**WARS1 (Tryptophanyl-tRNA synthetase) in Canis lupus [E2RGG9]**

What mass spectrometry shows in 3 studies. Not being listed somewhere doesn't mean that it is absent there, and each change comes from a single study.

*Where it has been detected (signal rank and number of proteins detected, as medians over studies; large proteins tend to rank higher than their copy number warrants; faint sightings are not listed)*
  endothelial colony-forming cells  no. 400 of 7200 (1 study)
  mammary tumor  no. 1400 of 2000 (1 study)

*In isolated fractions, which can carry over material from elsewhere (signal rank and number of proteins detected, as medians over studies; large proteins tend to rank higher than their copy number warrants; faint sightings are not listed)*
  jejunum, mucus  no. 630 of 3500 (1 study)
  ileum, mucus  no. 670 of 3100 (1 study)
  duodenum, mucus  no. 740 of 3300 (1 study)
  proximal colon, mucus  no. 780 of 3200 (1 study)
  distal colon, mucus  no. 960 of 3600 (1 study)